Bacc1 (BPTF-associated chromatin complex component 1) in Mus musculus

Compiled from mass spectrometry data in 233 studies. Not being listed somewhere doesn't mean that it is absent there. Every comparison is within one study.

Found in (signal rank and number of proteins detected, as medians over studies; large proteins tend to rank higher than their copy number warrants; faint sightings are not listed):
  Th2 cells | #640 of 7200 (1 study)
  pluripotent stem cells | #1300 of 7000 (1 study)
  hepatoma cells | #1500 of 8600 (1 study)
  microglia | #1300 of 6100 (8 studies, middle half 710 to 1700)
  spinal cord stem cell cultures | #1500 of 7700 (1 study)
  spermatocytes | #1500 of 7000 (1 study)
  blood progenitor cells | #1600 of 8300 (1 study)
  B cells | #1400 of 6000 (1 study)
  orthotopic ovarian tumor | #640 of 930 (1 study)
  intestinal crypts | #1400 of 4100 (1 study)
  thymus | #1900 of 7800 (3 studies, 1700 to 2800)
  cortical cultures | #760 of 1100 (1 study)
  neuroblastoma tumor | #2200 of 8200 (2 studies, 1300 to 3000)
  activated B cells | #2100 of 7800 (2 studies, 1500 to 2700)
  MIN6 cells | #2200 of 8300 (1 study)
  preMegE bone marrow progenitors | #1600 of 4200 (1 study)
  spleen T cells | #1400 of 3300 (1 study)
  spleen | #2200 of 7500 (9 studies, middle half 1900 to 2200)
  marginal zone B cells | #1800 of 4900 (1 study)
  splenic marginal zone B cells | #1800 of 4900 (1 study)
  spleen B cells | #2000 of 5900 (2 studies, 1900 to 2100)
  spermatogonia | #2000 of 5900 (2 studies, 1100 to 2900)
  blastocyst | #1900 of 5200 (2 studies, 1000 to 2700)
  γδT17 cells | #2000 of 6100 (1 study)
  cardiac outflow tract | #2100 of 6200 (1 study)
  gastruloids | #1900 of 5000 (1 study)
  naive CD4+ T cells | #1500 of 3100 (1 study)
  CD8+ T cells | #2200 of 6500 (10 studies, middle half 1800 to 2400)
  splenic CD4+ T cells | #1100 of 1700 (1 study)
  head | #2200 of 5800 (1 study)
  fetal liver HSPCs | #1800 of 3800 (1 study)
  retina | #2000 of 4800 (7 studies, 1600 to 2800)
  splenic red pulp macrophages | #2400 of 6400 (1 study)
  neural stem cells | #2400 of 6500 (2 studies, 2300 to 2500)
  embryonic cerebral cortex | #2400 of 6200 (2 studies, 2200 to 2500)
  retinal progenitor cells | #2100 of 4700 (1 study)
  CD4+ T cells | #2500 of 6600 (8 studies, middle half 1400 to 3200)
  Neuro-2a cells | #2300 of 5500 (2 studies, 2100 to 2400)
  BV-2 cells | #2600 of 7100 (2 studies, 1200 to 4000)
  intestine | #2800 of 7800 (2 studies, 2100 to 3500)
  muscle stem cells | #2400 of 5900 (2 studies, 1900 to 2900)
  kidney | #2700 of 7400 (5 studies, 1300 to 4700)
  immortalized bone marrow-derived macrophages | #2200 of 5100 (1 study)
  preCFU-E bone marrow progenitors | #2100 of 4400 (1 study)
  bone marrow pro/pre-B cells | #2100 of 4200 (1 study)
  large intestine | #2700 of 7300 (1 study)
  bone marrow monocytes | #2000 of 4100 (1 study)
  mast cells | #2600 of 6600 (1 study)
  lung adenocarcinoma cells | #2400 of 5500 (1 study)
  peritoneal macrophages | #2700 of 6800 (1 study)
  AML cells | #2400 of 5600 (1 study)
  cortical GFP-negative cells | #2000 of 3900 (2 studies, 1700 to 2400)
  heart | #2500 of 5900 (3 studies, 900 to 2600)
  hematopoietic progenitor cells | #2700 of 6600 (1 study)
  primary myoblasts | #2600 of 6000 (1 study)
  forearm bone | #2700 of 6400 (1 study)
  cultured microglia | #2800 of 7000 (1 study)
  femur | #2700 of 6200 (1 study)
  lung | #2800 of 7000 (9 studies, middle half 2500 to 4100)
  astrocytes | #2800 of 6800 (2 studies, 1900 to 3800)
  leukemia stem cells | #2700 of 6100 (2 studies, 2000 to 3300)
  embryonic stem cells | #2400 of 4900 (22 studies, middle half 2000 to 2600)
  pancreatic islets | #2900 of 7200 (2 studies, 2400 to 3400)
  ovary | #3200 of 7900 (1 study)
  stomach | #3100 of 7700 (3 studies, 3100 to 3600)
  subcutaneous white adipose tissue | #3000 of 7100 (2 studies, 2900 to 3200)
  MEF cells | #2600 of 5100 (1 study)
  embryo | #2800 of 5700 (1 study)
  Th17 cells | #2000 of 3100 (1 study)
  T cells | #2900 of 6100 (3 studies, 2300 to 3300)
  cerebellum | #3000 of 6500 (4 studies, 2500 to 3900)
  pelvis | #2900 of 6100 (1 study)
  forebrain excitatory neurons | #2500 of 4700 (1 study)
  cortical neurons (Mus musculus with West Nile virus) | #2600 of 4800 (1 study)
  cortical neurons | #2900 of 5800 (4 studies, 1400 to 3100)
  spinal cord macrophages | #3500 of 8400 (1 study)
  gonadal adipose tissue | #3100 of 6400 (1 study)
  bone marrow | #3400 of 7600 (2 studies, 2700 to 4200)
  small cell lung cancer cells | #3000 of 5700 (1 study)
  bone marrow inflammatory monocytes | #3200 of 6700 (1 study)
  NIH-3T3 cells | #3200 of 6200 (2 studies, 3000 to 3300)
  mini-oocytes | #3100 of 6000 (1 study)
  cytotoxic T cells | #3300 of 6700 (4 studies, 2400 to 3900)
  testis | #3700 of 8400 (3 studies, 2800 to 5600)
  full-grown oocytes | #2700 of 4200 (1 study)
  calvaria | #2800 of 4600 (1 study)
  skeletal muscle | #3600 of 7500 (2 studies, 2500 to 4700)
  embryonic fibroblasts | #3400 of 6700 (8 studies, middle half 2800 to 4100)
  Hepa 1-6 cells | #3700 of 7800 (1 study)
  intestinal epithelial cells | #3600 of 7300 (1 study)
  liver-recruited macrophages | #2900 of 4600 (1 study)
  peritoneal exudate cells | #3000 of 4700 (1 study)
  colon epithelial cells | #3800 of 7700 (1 study)
  MutuDC cells | #3500 of 6400 (1 study)
  neural progenitor cells | #3000 of 4600 (2 studies, 1500 to 4500)
  mIMCD-3 cells | #3100 of 5100 (2 studies, 2600 to 3600)
  CGR8 cells | #3400 of 6000 (1 study)
  neocortex | #3200 of 5100 (1 study)
  hepatocytes | #3200 of 5300 (2 studies, 2600 to 3900)
  liver | #3700 of 6800 (11 studies, middle half 3200 to 4400)
  pancreatic cancer organoids | #3200 of 5100 (1 study)
  embryo head | #3900 of 7400 (1 study)
  small intestine | #3600 of 6000 (2 studies, 2800 to 4300)
  IMG microglial cells | #4200 of 8100 (1 study)
  pancreatic cancer cells | #3900 of 7100 (1 study)
  pancreas | #4200 of 7900 (1 study)
  peritoneal mast cells | #3300 of 4700 (1 study)
  round spermatids | #4000 of 7000 (1 study)
  cerebral cortex | #4000 of 7100 (2 studies, 3900 to 4100)
  glomerulus | #3800 of 6300 (3 studies, 1500 to 4200)
  bone marrow-derived macrophages | #4000 of 6300 (3 studies, 3800 to 4100)
  glomeruli | #5000 of 9700 (1 study)
  brain | #4500 of 7700 (4 studies, 2300 to 5100)
  brain endothelial cells | #4100 of 6400 (2 studies, 3400 to 4700)
  kidney tubules | #4100 of 6600 (1 study)
  LM3 cells | #3900 of 5800 (1 study)
  gonadal white adipocytes | #4500 of 7600 (1 study)
  lymph node T cells | #4300 of 7000 (1 study)
  blood myeloid cells | #4000 of 6000 (1 study)
  Ba/F3 cells | #4000 of 5700 (1 study)
  colon epithelium (Mus musculus with Citrobacter rodentium) | #4200 of 6300 (1 study)
  colon | #5100 of 8800 (3 studies, 3600 to 5200)
  hippocampus | #4700 of 7300 (4 studies, 4400 to 4800)
  hippocampal neurons | #5100 of 8000 (1 study)
  podocytes | #5200 of 7400 (1 study)
  kidney glomerulus | #5700 of 8800 (1 study)

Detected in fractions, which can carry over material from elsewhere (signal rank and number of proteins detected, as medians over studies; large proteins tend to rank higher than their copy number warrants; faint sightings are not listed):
  embryonic stem cells, nucleus | #660 of 6700 (1 study)
  embryonic stem cells, acid-extracted histones | #310 of 1200 (1 study)
  embryonic stem cells, mitotic chromosomes | #540 of 3100 (1 study)
  embryonic stem cells, nuclear extract | #920 of 3200 (2 studies, 790 to 1100)
  pluripotent stem cells, chromatin | #1300 of 5600 (1 study)
  embryonic stem cells, chromatin | #1500 of 6100 (2 studies, 960 to 1900)

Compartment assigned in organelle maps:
  nucleus, including nuclear pore complex | cortical neurons

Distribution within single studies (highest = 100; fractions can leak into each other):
  blastocyst 100, morula 28
  microglia 100, cultured microglia 8, BV-2 cells 5
  liver 100, kidney 83, large intestine 79, bone marrow 75, down to heart 48

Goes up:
  rapamycin vs no rapamycin, both with anti-IgM + anti-CD40 + IL-4, in primary B cells from mouse lymph nodes, activated in culture: 1.5-fold (n=3)
  DSS colitis day 80 vs healthy, in decellularized extracellular matrix of colon from mice: 2.3-fold (n=5)
  48 h of epiblast-like cell induction vs untreated, in mouse embryonic stem cells (E14TG2a) differentiated towards epiblast-like cells: 1.8-fold (n=4)
  72 h of epiblast-like cell induction vs untreated, in mouse embryonic stem cells (E14TG2a) differentiated towards epiblast-like cells: 1.7-fold (n=4)
  XO vs XX wild type, in female 1.8 XX mouse embryonic stem cells: 1.9-fold (n=6)
  Pam3CSK4 priming then transfected Kdo2-lipid A vs untreated, in immortalized bone-marrow-derived macrophages from mice: quantified only in Primed + Kdo2 (n=3)
  ethanol vs untreated, in Bbs4 knockout cells, in mouse kidney medullary (KM) cells: quantified only in Bbs4 KO EtOH (n=3)
  valinomycin vs vehicle, in mouse NIH-3T3 fibroblasts: quantified only in Valinomycin (n=3)
  round spermatids vs late diplotene spermatocytes, in sorted male germ cells from mouse testis: 2.5-fold (n=3)

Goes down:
  LPS + IL-4 stimulation vs naive, in primary B cells from mouse lymph nodes, activated in culture: 1.8-fold (n=3)
  anti-CD40 + IL-4 (40 h) vs naive, in B cells purified from lymph nodes of adult C57BL/6 mice: 2.5-fold (n=3)
  anti-IgM + anti-CD40 (40 h) vs naive, in B cells purified from lymph nodes of adult C57BL/6 mice: 1.5-fold (n=3)
  anti-IgM + anti-CD40 + IL-4 (40 h) vs naive, in B cells purified from lymph nodes of adult C57BL/6 mice: 2-fold (n=3)
  anti-IgM + IL-4 (40 h) vs naive, in B cells purified from lymph nodes of adult C57BL/6 mice: 2.5-fold (n=3)
  CD3/CD28 stimulation for 48 h vs not stimulated, Foxk1 knockout, in CD8+ T cells from wild-type mice: 2-fold (n=4)
  hepatocyte Tsc1 knockout with RagA GTP vs wild type, in livers of adult female mice after 24 h fasting: 1.3-fold (n=4)
  osmotic stress (sucrose 450 mosm/L, 24 h) vs control medium, both mock transfected, in mouse embryonic fibroblast (MEF) cells: 1.8-fold (n=5)
  osmotic stress (sucrose 450 mosm/L, 24 h) vs control medium, both Bpgm knockdown, in mouse embryonic fibroblast (MEF) cells: 1.9-fold (n=5)
  8F mini-oocytes (day 21) vs in vivo fully grown oocytes, in oocyte-like cells (mini-oocytes) induced in culture from mouse embryonic stem cells vs fully grown oocytes collected from ovaries of mice: 2-fold (n=3)
  24 h activation with anti-CD3/CD28 vs resting, young mice, in naive CD4+ T cells purified from spleens of mice: 1.7-fold (n=3)
  postnatal day 10 vs day 5, in oocytes isolated from mouse ovaries: quantified only in P5 (n=6)
  LPS vs untreated, in ROSA control knockout cells, in RAW264.7-Dox-Cas9 mouse macrophage cells with Cas9 induced by doxycycline: 1.9-fold (n=3)
  imiquimod with vehicle gel vs vehicle gel only, in back skin of adult mice: 1.7-fold (n=6)
  activated (CD11a-positive) vs control (CD11a-negative) CD4+ T cells, in wild-type mice, in flow-sorted splenic CD4+ T cells from Plasmodium chabaudi-infected mice at day 6 of infection: 1.6-fold (n=3)
  activated (CD11a-positive) vs control (CD11a-negative) CD4+ T cells, in P2rx7 knockout mice, in flow-sorted splenic CD4+ T cells from Plasmodium chabaudi-infected mice at day 6 of infection: 2-fold (n=3)
  hypoxia vs normoxia, wild type, in murine T cells: 1.8-fold (n=4)
  HDAC1 knockout vs wild type, under classical Th2 polarisation, in in vitro polarised CD4+ T cells from spleen and lymph nodes of mice: 1.6-fold (n=4)
  HDAC1 knockout vs wild type, under pathogenic Th2 polarisation, in in vitro polarised CD4+ T cells from spleen and lymph nodes of mice: 1.6-fold (n=3)

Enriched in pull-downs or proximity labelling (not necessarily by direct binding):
  HA-IKZF1 wild-type pull-down vs control cells pull-down, in anti-HA pull-downs from mouse B3 pre-B cells: quantified only in IKZF1 wild type (n=3)
  Klf2 pull-down vs control pull-down, in nuclear extracts of mouse embryonic stem cells incubated with beads: 2.1-fold (n=2, technical repeats)
  flow-sorted mitotic chromosomes vs mitotic lysate pellet, in mitotic lysate pellet of metaphase-arrested mouse E14Tg2a embryonic stem cells: 8.9-fold (n=3)
  Smarca5-FLAG pull-down vs untagged wild-type control pull-down, in anti-FLAG pull-downs from nuclear lysates of mouse embryonic stem cells: quantified only in Smarca5-FLAG (n=3)
  SNF2H IP in wild-type cells vs mock IP in Snf2h knockout cells, in anti-SNF2H pull-downs from mouse embryonic stem cells: quantified only in Wild type (n=3)
  Flag-SUZ12-L pull-down vs untagged Suz12 knockout, in anti-FLAG pull-downs from nuclear extracts of mouse embryonic stem cells: quantified only in SUZ12-L rescue (n=3)
  biotin-labelled p300 proximity pull-down vs no-biotin control, in streptavidin pull-downs from mouse gastruloids expressing a p300 proximity-labelling fusion: quantified only in Plus biotin (n=3)

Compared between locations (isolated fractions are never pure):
  brain capillary fraction vs whole brain lysate, in Mus musculus: 3.2-fold higher (n=4)
  GFP-positive interneurons vs GFP-negative cells, both from sham mice, in Mus musculus: 1.5-fold lower (n=6)
  kidney vs liver, ZT4, in Mus musculus nuclear extract: 2.9-fold higher (n=3)
  nucleus vs whole cell input, in mouse neural stem cells: 2-fold higher (n=4)
  preCFU-E vs preMegE, both wild type, in Mus musculus: 1.8-fold lower (n=3)

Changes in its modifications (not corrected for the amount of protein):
  S110 phosphorylation (Q9DCT6): HBSS starvation (1 h) vs fed DMEM, in ULK1-re-expressing cells, in ULK1/ULK2 double knockout mouse embryonic fibroblasts: 1.8-fold lower (n=5)
  S145 and/or S149 phosphorylation (Q9DCT6): MEK inhibitor vs DMSO, in mouse Ba/F3 pro-B cells expressing JAK2 V617F: 2.2-fold higher (n=4)
  S145 and/or S149 phosphorylation (Q9DCT6): Ybx1 shRNA knockdown vs non-targeting shRNA, in mouse Ba/F3 pro-B cells expressing JAK2 V617F: 2.6-fold higher (n=4)
  S96 phosphorylation (Q9DCT6): TNF vs untreated, both insulin-stimulated, in mouse 3T3-L1 adipocytes differentiated in culture: 1.8-fold higher (n=4)
  S96 phosphorylation (Q9DCT6): quizartinib (24 h) vs untreated, in mouse Ba/F3 cells expressing FLT3-ITD with the insertion in the juxtamembrane domain: 2.4-fold lower (n=4)
  S96 phosphorylation (Q9DCT6): Fgfr2 lacking exon 18 overexpression vs GFP, in mouse NMuMG mammary epithelial cells stably expressing the indicated construct: 1.6-fold lower (n=4)